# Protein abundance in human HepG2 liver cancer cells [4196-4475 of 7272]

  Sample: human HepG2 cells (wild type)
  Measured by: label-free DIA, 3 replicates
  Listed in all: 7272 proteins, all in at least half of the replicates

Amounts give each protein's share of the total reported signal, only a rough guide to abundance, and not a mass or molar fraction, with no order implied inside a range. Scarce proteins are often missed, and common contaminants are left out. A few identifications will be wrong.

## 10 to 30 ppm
  ADPGK – ADP-dependent glucokinase
  AFMID – Kynurenine formamidase
  AFTPH – Aftiphilin
  AGO1 – Protein argonaute-1
  AKAP12 – A-kinase anchor protein 12
  AKAP13 – A-kinase anchor protein 13
  AMD1 – S-adenosylmethionine decarboxylase proenzyme
  ANKS1A – Ankyrin repeat and SAM domain-containing protein 1A
  AP3M2 – AP-3 complex subunit mu-2
  APAF1 – Apoptotic protease-activating factor 1
  APOBEC3C – DNA dC->dU-editing enzyme APOBEC-3C
  APTX – Aprataxin
  AQR – RNA helicase aquarius
  ARHGAP5 – Rho GTPase-activating protein 5
  ARHGEF10L – Rho guanine nucleotide exchange factor 10-like protein
  ARHGEF40 – Rho guanine nucleotide exchange factor 40
  ARIH2 – E3 ubiquitin-protein ligase ARIH2
  ARMC5 – Armadillo repeat-containing protein 5
  ARSL – Arylsulfatase L
  ATE1 – Arginyl-tRNA--protein transferase 1
  ATP7B – Copper-transporting ATPase 2
  B3GAT3 – Galactosylgalactosylxylosylprotein 3-beta-glucuronosyltransferase 3
  BAIAP2L1 – BAR/IMD domain-containing adapter protein 2-like 1
  BBX – HMG box transcription factor BBX
  BIRC6 – Dual E2 ubiquitin-conjugating enzyme/E3 ubiquitin-protein ligase BIRC6
  BLOC1S5 – Biogenesis of lysosome-related organelles complex 1 subunit 5
  BORCS6 – BLOC-1-related complex subunit 6
  BRD8 – Bromodomain-containing protein 8
  BRD9 – Bromodomain-containing protein 9
  BRMS1L – Breast cancer metastasis-suppressor 1-like protein
  BSDC1 – BSD domain-containing protein 1
  BTAF1 – TATA-binding protein-associated factor 172
  C15orf40 – UPF0235 protein C15orf40
  C1orf174 – UPF0688 protein C1orf174
  CANT1 – Soluble calcium-activated nucleotidase 1
  CAPN2 – Calpain-2 catalytic subunit
  CAPN7 – Calpain-7
  CAVIN2 – Caveolae-associated protein 2
  CCDC134 – Coiled-coil domain-containing protein 134
  CCDC167 – Coiled-coil domain-containing protein 167
  CCNB2 – G2/mitotic-specific cyclin-B2
  CDC26 – Anaphase-promoting complex subunit CDC26
  CDC42EP1 – Cdc42 effector protein 1
  CDIP1 – Cell death-inducing p53-target protein 1
  CDK2AP1 – Cyclin-dependent kinase 2-associated protein 1
  CDK2AP2 – Cyclin-dependent kinase 2-associated protein 2
  CDK4 – Cyclin-dependent kinase 4
  CDKN2A – Cyclin-dependent kinase inhibitor 2A
  CEP192 – Centrosomal protein of 192 kDa
  CFAP97 – Cilia- and flagella-associated protein 97
  CISD3 – CDGSH iron-sulfur domain-containing protein 3, mitochondrial
  CLIP2 – CAP-Gly domain-containing linker protein 2
  CLK3 – Dual specificity protein kinase CLK3
  CLSPN – Claspin
  CPE – Carboxypeptidase E
  CTR9 – RNA polymerase-associated protein CTR9 homolog
  CUTC – Copper homeostasis protein cutC homolog
  CXXC1 – CXXC-type zinc finger protein 1
  CYSRT1 – Cysteine-rich tail protein 1
  DDX55 – ATP-dependent RNA helicase DDX55
  DHDDS – Dehydrodolichyl diphosphate synthase complex subunit DHDDS
  DHPS – Deoxyhypusine synthase
  DMAC2 – Distal membrane-arm assembly complex protein 2
  DMAC2L – ATP synthase subunit s, mitochondrial
  DMAP1 – DNA methyltransferase 1-associated protein 1
  DNAJC13 – DnaJ homolog subfamily C member 13
  DNTTIP1 – Deoxynucleotidyltransferase terminal-interacting protein 1
  DPEP1 – Dipeptidase 1
  DVL2 – Segment polarity protein dishevelled homolog DVL-2
  EED – Polycomb protein EED
  EFL1 – Elongation factor-like GTPase 1
  EIF2AK4 – eIF-2-alpha kinase GCN2
  ELF2 – ETS-related transcription factor Elf-2
  EPN1 – Epsin-1
  ERCC8 – DNA excision repair protein ERCC-8
  ERI1 – 3'-5' exoribonuclease 1
  FAF2 – FAS-associated factor 2
  FAM83H – Protein FAM83H
  FAM91A1 – Protein FAM91A1
  FBRS – Fibrosin
  FBXO30 – F-box only protein 30
  FIGNL1 – Fidgetin-like protein 1
  FLYWCH2 – FLYWCH family member 2
  FMO5 – Flavin-containing monooxygenase 5
  GABPB1 – GA-binding protein subunit beta-1
  GBF1 – Golgi-specific brefeldin A-resistance guanine nucleotide exchange factor 1
  GEMIN4 – Gem-associated protein 4
  GNB1L – Guanine nucleotide-binding protein subunit beta-like protein 1
  GOLT1B – Vesicle transport protein GOT1B
  GPALPP1 – GPALPP motifs-containing protein 1
  GPD1L – Glycerol-3-phosphate dehydrogenase 1-like protein
  GRB7 – Growth factor receptor-bound protein 7
  GSPT2 – Eukaryotic peptide chain release factor GTP-binding subunit ERF3B
  GTF3C2 – General transcription factor 3C polypeptide 2
  H6PD – GDH/6PGL endoplasmic bifunctional protein
  HDDC3 – Guanosine-3',5'-bis(diphosphate) 3'-pyrophosphohydrolase MESH1
  HDHD3 – Haloacid dehalogenase-like hydrolase domain-containing protein 3
  HMCES – Abasic site processing protein HMCES
  HNRNPL – Heterogeneous nuclear ribonucleoprotein L
  HPF1 – Histone PARylation factor 1
  HSD17B7 – 3-keto-steroid reductase/17-beta-hydroxysteroid dehydrogenase 7
  HSD3B7 – 3 beta-hydroxysteroid dehydrogenase type 7
  HSPG2 – Basement membrane-specific heparan sulfate proteoglycan core protein
  HTT – Huntingtin
  IFT25 – Intraflagellar transport protein 25 homolog
  IGSF8 – Immunoglobulin superfamily member 8
  IKBKG – NF-kappa-B essential modulator
  INF2 – Inverted formin-2
  INTS12 – Integrator complex subunit 12
  INTS14 – Integrator complex subunit 14
  INTS7 – Integrator complex subunit 7
  IRF2 – Interferon regulatory factor 2
  ISG20L2 – Interferon-stimulated 20 kDa exonuclease-like 2
  ITPR3 – Inositol 1,4,5-trisphosphate-gated calcium channel ITPR3
  ITSN1 – Intersectin-1
  ITSN2 – Intersectin-2
  IVNS1ABP – Influenza virus NS1A-binding protein
  KIF15 – Kinesin-like protein KIF15
  KIF3B – Kinesin-like protein KIF3B
  LHPP – Phospholysine phosphohistidine inorganic pyrophosphate phosphatase
  LIPA – Lysosomal acid lipase/cholesteryl ester hydrolase
  LPCAT1 – Lysophosphatidylcholine acyltransferase 1
  LRRFIP2 – Leucine-rich repeat flightless-interacting protein 2
  MAGED1 – Melanoma-associated antigen D1
  MAOA – Amine oxidase [flavin-containing] A
  MAP1S – Microtubule-associated protein 1S
  MAP2K6 – Dual specificity mitogen-activated protein kinase kinase 6
  MAPKAPK3 – MAP kinase-activated protein kinase 3
  MCM8 – DNA helicase MCM8
  MED21 – Mediator of RNA polymerase II transcription subunit 21
  METTL13 – eEF1A lysine and N-terminal methyltransferase
  METTL14 – N(6)-adenosine-methyltransferase non-catalytic subunit METTL14
  MPDZ – Multiple PDZ domain protein
  MPZL1 – Myelin protein zero-like protein 1
  MRGBP – MRG/MORF4L-binding protein
  MRTFB – Myocardin-related transcription factor B
  MSRA – Mitochondrial peptide methionine sulfoxide reductase
  MTA3 – Metastasis-associated protein MTA3
  MTERF4 – Transcription termination factor 4, mitochondrial
  MTG1 – Mitochondrial ribosome-associated GTPase 1
  MTHFSD – Methenyltetrahydrofolate synthase domain-containing protein
  MTMR12 – Myotubularin-related protein 12
  MTUS1 – Microtubule-associated tumor suppressor 1
  MVB12A – Multivesicular body subunit 12A
  NDUFAF1 – Complex I intermediate-associated protein 30, mitochondrial
  NEK3 – Serine/threonine-protein kinase Nek3
  NGLY1 – Peptide-N(4)-(N-acetyl-beta-glucosaminyl)asparagine amidase
  NHERF2 – Na(+)/H(+) exchange regulatory cofactor NHE-RF2
  NKD1 – Protein naked cuticle homolog 1
  NKIRAS2 – NF-kappa-B inhibitor-interacting Ras-like protein 2
  NKTR – NK-tumor recognition protein
  NME4 – Nucleoside diphosphate kinase, mitochondrial
  NR2C2AP – Nuclear receptor 2C2-associated protein
  NRF1 – Nuclear respiratory factor 1
  NSMCE2 – E3 SUMO-protein ligase NSE2
  NUDT16L1 – Tudor-interacting repair regulator protein
  NUP58 – Nucleoporin p58/p45
  OGFOD1 – Prolyl 3-hydroxylase OGFOD1
  OSGEP – tRNA N6-adenosine threonylcarbamoyltransferase
  OXCT1 – Succinyl-CoA:3-ketoacid coenzyme A transferase 1, mitochondrial
  P2RX4 – P2X purinoceptor 4
  PALS1 – Protein PALS1
  PARP4 – Protein mono-ADP-ribosyltransferase PARP4
  PCSK9 – Proprotein convertase subtilisin/kexin type 9
  PFKP – ATP-dependent 6-phosphofructokinase, platelet type
  PHC2 – Polyhomeotic-like protein 2
  PI4K2B – Phosphatidylinositol 4-kinase type 2-beta
  PI4KB – Phosphatidylinositol 4-kinase beta
  PIBF1 – Progesterone-induced-blocking factor 1
  PIGK – GPI-anchor transamidase
  PKP4 – Plakophilin-4
  PLD3 – 5'-3' exonuclease PLD3
  PLPP6 – Polyisoprenoid diphosphate/phosphate phosphohydrolase PLPP6
  POLA1 – DNA polymerase alpha catalytic subunit
  POLG2 – DNA polymerase subunit gamma-2
  POLR2G – DNA-directed RNA polymerase II subunit RPB7
  POLR3B – DNA-directed RNA polymerase III subunit RPC2
  POM121C – Nuclear envelope pore membrane protein POM 121C
  POMP – Proteasome maturation protein
  POP5 – Ribonuclease P/MRP protein subunit POP5
  PPP1R11 – E3 ubiquitin-protein ligase PPP1R11
  PPP1R9A – Neurabin-1
  PPP3R1 – Calcineurin subunit B type 1
  PPP6R3 – Serine/threonine-protein phosphatase 6 regulatory subunit 3
  PRIM1 – DNA primase small subunit
  PROX1 – Prospero homeobox protein 1
  PRPF18 – Pre-mRNA-splicing factor 18
  PRPF38B – Pre-mRNA-splicing factor 38B
  PTPRG – Receptor-type tyrosine-protein phosphatase gamma
  PTPRS – Receptor-type tyrosine-protein phosphatase S
  PXN – Paxillin
  RAB3A – Ras-related protein Rab-3A
  RAB3GAP2 – Rab3 GTPase-activating protein non-catalytic subunit
  RALGAPA1 – Ral GTPase activating protein catalytic subunit alpha 1
  RAP2C – Ras-related protein Rap-2c
  RASSF7 – Ras association domain-containing protein 7
  RBCK1 – RanBP-type and C3HC4-type zinc finger-containing protein 1
  RBM33 – RNA-binding protein 33
  RBP5 – Retinol-binding protein 5
  RCCD1 – RCC1 domain-containing protein 1
  REEP4 – Receptor expression-enhancing protein 4
  RETREG2 – Reticulophagy regulator 2
  RNF113A – E3 ubiquitin-protein ligase RNF113A
  RNF138 – E3 ubiquitin-protein ligase RNF138
  RNGTT – mRNA-capping enzyme
  RP2 – Protein XRP2
  RPAIN – RPA-interacting protein
  RPAP1 – RNA polymerase II-associated protein 1
  RPP21 – RPP21
  RPRD2 – Regulation of nuclear pre-mRNA domain-containing protein 2
  RWDD1 – RWD domain-containing protein 1
  SAPCD2 – Suppressor APC domain-containing protein 2
  SCAF11 – Protein SCAF11
  SCARB2 – Lysosome membrane protein 2
  SCPEP1 – Retinoid-inducible serine carboxypeptidase
  SEC23B – Protein transport protein Sec23B
  SEM1 – 26S proteasome complex subunit SEM1
  SETD1A – Histone-lysine N-methyltransferase SETD1A
  SFXN4 – Sideroflexin-4
  SH3BP4 – SH3 domain-binding protein 4
  SLC20A1 – Sodium-dependent phosphate transporter 1
  SLC25A20 – Mitochondrial carnitine/acylcarnitine carrier protein
  SLC30A9 – Proton-coupled zinc antiporter SLC30A9, mitochondrial
  SLC39A10 – Zinc transporter ZIP10
  SMAD5 – Mothers against decapentaplegic homolog 5
  SMAP2 – Stromal membrane-associated protein 2
  SMC5 – Structural maintenance of chromosomes protein 5
  SORL1 – Sortilin-related receptor
  SP110 – Sp110 nuclear body protein
  SPTY2D1 – Protein SPT2 homolog
  SSNA1 – Microtubule nucleation factor SSNA1
  STK25 – Serine/threonine-protein kinase 25
  SUGP1 – SURP and G-patch domain-containing protein 1
  SYNGR2 – Synaptogyrin-2
  TAP2 – Antigen peptide transporter 2
  TASP1 – Threonine aspartase 1
  TAX1BP1 – Tax1-binding protein 1
  TBC1D20 – TBC1 domain family member 20
  TBC1D24 – TBC1 domain family member 24
  TBC1D5 – TBC1 domain family member 5
  TBX3 – T-box transcription factor TBX3
  TCEAL1 – Transcription elongation factor A protein-like 1
  TCF20 – Transcription factor 20
  TIMM23 – Mitochondrial import inner membrane translocase subunit Tim23
  TIMM29 – Mitochondrial import inner membrane translocase subunit Tim29
  TJAP1 – Tight junction-associated protein 1
  TM9SF3 – Transmembrane 9 superfamily member 3
  TMF1 – TATA element modulatory factor
  TNFRSF10B – Tumor necrosis factor receptor superfamily member 10B
  TNPO3 – Transportin-3
  TRIM27 – Zinc finger protein RFP
  TRIM65 – E3 ubiquitin-protein ligase TRIM65
  TRIOBP – TRIO and F-actin-binding protein
  TSC22D1 – TSC22 domain family protein 1
  TTC5 – Tetratricopeptide repeat protein 5
  TYW1 – S-adenosyl-L-methionine-dependent tRNA 4-demethylwyosine synthase TYW1
  UBAC2 – Ubiquitin-associated domain-containing protein 2
  UBE2G1 – Ubiquitin-conjugating enzyme E2 G1
  UBN1 – Ubinuclein-1
  UNC13D – Protein unc-13 homolog D
  URI1 – Unconventional prefoldin RPB5 interactor 1
  USP13 – Ubiquitin carboxyl-terminal hydrolase 13
  USP16 – Ubiquitin carboxyl-terminal hydrolase 16
  UTP23 – rRNA-processing protein UTP23 homolog
  VGLL4 – Transcription cofactor vestigial-like protein 4
  VPS26B – Vacuolar protein sorting-associated protein 26B
  VPS33A – Vacuolar protein sorting-associated protein 33A
  VPS53 – Vacuolar protein sorting-associated protein 53 homolog
  WBP2 – WW domain-binding protein 2
  WDR48 – WD repeat-containing protein 48
  YBX3 – Y-box-binding protein 3
  YEATS4 – YEATS domain-containing protein 4
  YTHDF1 – YTH domain-containing family protein 1
  ZBTB11 – Zinc finger and BTB domain-containing protein 11
  ZFYVE16 – Zinc finger FYVE domain-containing protein 16
  ZNF330 – Zinc finger protein 330
  ZNF443 – Zinc finger protein 443
  ZNF668 – Zinc finger protein 668
  ZNF768 – Zinc finger protein 768
  ZNHIT3 – Zinc finger HIT domain-containing protein 3